Title: mel-28 (Protein mel-28), Caenorhabditis elegans

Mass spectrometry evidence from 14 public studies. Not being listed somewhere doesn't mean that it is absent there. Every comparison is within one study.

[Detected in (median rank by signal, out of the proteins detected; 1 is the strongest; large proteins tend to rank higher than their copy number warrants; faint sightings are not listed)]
gonad  #1600 of 2700 (1 study)
young adult  #2300 of 5200 (2 studies, 1700 to 3000)
whole animal  #2600 of 5500 (2 studies, 2200 to 2900)
whole organism  #2900 of 4500 (5 studies, 480 to 3100)
whole body  #3200 of 5300 (2 studies, 3100 to 3300)
L4 larva  #4100 of 6000 (1 study)

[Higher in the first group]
day 6 vs day 0, wild type — insoluble protein aggregates from Caenorhabditis elegans — 2.6x (n=3)
ufd-3 mutant vs wild type — whole Caenorhabditis elegans worms — 1.6x (n=3)
day 5 vs day 1 of adulthood, wild type — whole adult C. elegans worms — 1.8x (n=4)
day 15 vs day 1 of adulthood, wild type — whole adult C. elegans worms — 1.7x (n=4)
cisplatin (300 ug/ml, 6 h) vs untreated, in sek-1 mutants — 1-day-old adult Caenorhabditis elegans sek-1 mutant worms — 1.4x (n=4)

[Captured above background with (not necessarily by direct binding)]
DAF-16::TurboID pull-down in daf-2(e1370) vs control line pull-down — streptavidin pull-downs of biotinylated proteins from whole Caenorhabditis elegans animals — 47x (n=3)

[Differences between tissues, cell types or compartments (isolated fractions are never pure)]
gonad vs intestine, tissue pooled from five worms — Caenorhabditis elegans — quantified only in gonad, 5 worms (n=4)